== CFL2 (Cofilin-2) in Sus scrofa ==

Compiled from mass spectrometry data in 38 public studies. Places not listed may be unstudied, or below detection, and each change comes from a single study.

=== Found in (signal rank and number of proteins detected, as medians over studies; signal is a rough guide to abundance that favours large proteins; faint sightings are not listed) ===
• longissimus dorsi muscle  rank 89 of 5100 (1 study)
• ileum  rank 120 of 3300 (1 study)
• left ventricle  rank 160 of 5000 (1 study)
• right ventricle  rank 180 of 5000 (1 study)
• left atrium  rank 200 of 5200 (1 study)
• right atrium  rank 200 of 5200 (1 study)
• skeletal muscle  rank 130 of 1800 (4 studies, 88 to 140)
• triceps brachii muscle  rank 120 of 950 (1 study)
• artery  rank 200 of 2100 (1 study)
• skeletal muscle (upper arm)  rank 180 of 1600 (1 study)
• skeletal muscle (thigh)  rank 190 of 1700 (1 study)
• biceps femoris muscle  rank 140 of 910 (1 study)
• fermented sausage (Sus scrofa with Lactococcus lactis)  rank 200 of 1900 (1 study)
• heart left ventricle  rank 270 of 2400 (2 studies)
• muscle satellite cells  rank 330 of 2700 (1 study)
• stomach pylorus  rank 370 of 3000 (1 study)
• cerebral cortex  rank 460 of 4600 (1 study)
• heart  rank 260 of 1400 (1 study)
• heart  rank 330 of 1700 (3 studies, 270 to 360)
• proximal colon  rank 510 of 3500 (1 study)
• vocal fold  rank 350 of 1600 (1 study)
• oocytes  rank 390 of 1700 (1 study)
• breast  rank 460 of 2200 (1 study)
• caudate nucleus  rank 780 of 5100 (1 study)
• skeletal muscle  rank 320 of 780 (1 study)
• jejunum (Sus scrofa domesticus with Porcine epidemic diarrhea virus)  rank 450 of 1300 (1 study)
• WSL cells  rank 750 of 3300 (2 studies, 550 to 950)
• duodenum  rank 890 of 3500 (1 study)
• distal colon  rank 920 of 3200 (1 study)
• sperm  rank 670 of 1700 (1 study)
• lung upper lobe  rank 900 of 2900 (1 study)
• small intestine submucosa  rank 610 of 1300 (1 study)
• jejunum  rank 620 of 1300 (1 study)
• lung lower lobe  rank 970 of 3200 (1 study)
• liver  rank 1100 of 3700 (2 studies, 980 to 1100)
• lung  rank 910 of 2800 (2 studies, 560 to 1300)
• cecum  rank 1100 of 3500 (1 study)
• IPEC-J2 cells (Sus scrofa with Salmonella enterica)  rank 870 of 2100 (1 study)
• IPEC-J2 cells  rank 910 of 2000 (1 study)
• sperm  rank 890 of 1800 (1 study)
• pancreatic ductal organoids  rank 2000 of 8300 (1 study)
• lung  rank 1400 of 4200 (2 studies, 1400 to 1500)
• granulosa cells  rank 1500 of 4300 (1 study)
• endometrium  rank 1800 of 5100 (1 study)
• anterior pituitary cells  rank 2000 of 6400 (1 study)
• pancreas  rank 2300 of 6500 (2 studies)
• kidney  rank 1800 of 3300 (1 study)
• jejunum  rank 2100 of 3500 (1 study)
• pituitary gland  rank 3100 of 6400 (1 study)

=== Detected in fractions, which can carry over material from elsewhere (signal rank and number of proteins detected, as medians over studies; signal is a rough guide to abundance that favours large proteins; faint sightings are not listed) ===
• artery, decellularized extracellular matrix  rank 550 of 2400 (1 study)

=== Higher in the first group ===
• PEDV infection vs uninfected control — jejunum of 7-day-old piglets — 1.5x (n=7)
• 6 months vs 0 months old, large-body Lijiang pigs — longissimus dorsi muscle of large-body Lijiang pigs — 1.6x (n=3)
• differentiated vs proliferating, DMD — satellite cells isolated from skeletal muscle of 3-day-old pigs and expanded in culture — 1.6x (n=4)

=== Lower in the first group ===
• Duchenne muscular dystrophy model (DMD exon 52 deletion) vs wild type — skeletal muscle (tibialis cranialis) of 3.5-month-old pigs — 1.9x (n=3)